Title: LOC103629234 Histone H2A in Zea mays

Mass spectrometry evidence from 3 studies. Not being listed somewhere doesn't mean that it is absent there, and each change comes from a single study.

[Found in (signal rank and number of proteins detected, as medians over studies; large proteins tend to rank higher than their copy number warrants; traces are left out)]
root (Zea mays with Herbaspirillum seropedicae): no. 140 of 1000 (1 study)
embryo: no. 470 of 1700 (1 study)
callus: no. 510 of 1100 (1 study)
leaf: no. 560 of 1200 (1 study)